**Mouse effector cytotoxic T lymphocytes after 4 h plate-bound anti-CD3 stimulation**

In vitro-differentiated OT-I effector cytotoxic T lymphocytes were cultured for 4 h on plates coated with anti-CD3 antibody, which cross-links the T cell receptor complex, or on uncoated plates. Both groups received DMSO, the vehicle used for actinomycin D elsewhere in the study. Whole-cell proteomes were compared.

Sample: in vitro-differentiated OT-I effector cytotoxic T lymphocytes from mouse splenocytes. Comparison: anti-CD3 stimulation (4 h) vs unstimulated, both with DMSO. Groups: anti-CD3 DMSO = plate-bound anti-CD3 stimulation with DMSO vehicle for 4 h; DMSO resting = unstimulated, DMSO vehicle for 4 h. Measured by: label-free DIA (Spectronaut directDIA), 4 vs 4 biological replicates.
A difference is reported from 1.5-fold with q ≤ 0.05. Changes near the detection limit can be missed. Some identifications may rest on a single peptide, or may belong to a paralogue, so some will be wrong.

Of 6738 proteins tested, 2 were higher and none lower in “anti-CD3 DMSO” than in “DMSO resting”.

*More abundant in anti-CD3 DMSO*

| gene name | protein id | protein | fold change | consistent replicates | q |
| --- | --- | --- | --- | --- | --- |
| Il3 | P01586 | Interleukin-3 | 40000-fold | 4/4 | 0.002 |
| Egr2 | P08152 | E3 SUMO-protein ligase EGR2 | 76-fold | 4/4 | 0.002 |

Interleukin-3 and the transcription factor EGR2 are both genes that T cell receptor signalling switches on rapidly. Interleukin-3 is barely measurable in resting cells, so its fold change mostly reflects induction from near the detection limit and should not be read as a precise ratio. Few proteins pass this strict significance threshold after 4 h, so other induced proteins may be missed.